## ER membrane protein complex subunit 10 (CG32441), Drosophila melanogaster

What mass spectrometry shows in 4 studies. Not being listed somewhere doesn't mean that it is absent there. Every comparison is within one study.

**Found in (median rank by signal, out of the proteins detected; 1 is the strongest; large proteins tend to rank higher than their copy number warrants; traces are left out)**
* male accessory gland; #990 of 1500 (1 study)
* S2R+ cells; #1900 of 4200 (1 study)

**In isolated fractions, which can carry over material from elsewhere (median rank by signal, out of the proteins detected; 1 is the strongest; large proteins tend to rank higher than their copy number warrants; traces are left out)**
* embryo, nucleus; #380 of 3600 (1 study)
* S2 cells, lipid droplets; #950 of 4100 (1 study)